**Bacteroides thetaiotaomicron Large ribosomal subunit protein uL18 (rplR)**

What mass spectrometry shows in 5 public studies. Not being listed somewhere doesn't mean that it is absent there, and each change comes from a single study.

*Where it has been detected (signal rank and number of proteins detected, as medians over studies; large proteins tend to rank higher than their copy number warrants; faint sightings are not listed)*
cultured cells; rank 140 of 1900 (4 studies, 110 to 260)
cultured cells (Bacteroides thetaiotaomicron with Agathobacter rectalis); rank 210 of 2000 (1 study)

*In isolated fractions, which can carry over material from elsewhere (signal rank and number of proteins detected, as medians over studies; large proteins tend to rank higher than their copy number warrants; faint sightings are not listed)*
cultured cells, membranes; rank 180 of 3200 (1 study)

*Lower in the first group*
Bacteroides thetaiotaomicron VPI-5482 cultures in minimal medium; egg-white protein vs yeast protein as sole carbon source: 1.5× (n=4)
whole cells of Bacteroides thetaiotaomicron VPI-5482; rokA (glucokinase) deletion vs wild type: 1.5× (n=5)
whole cells of Bacteroides thetaiotaomicron VPI-5482; rokA deletion in ppGpp0 background vs ppGpp0 alone: 1.5× (n=6)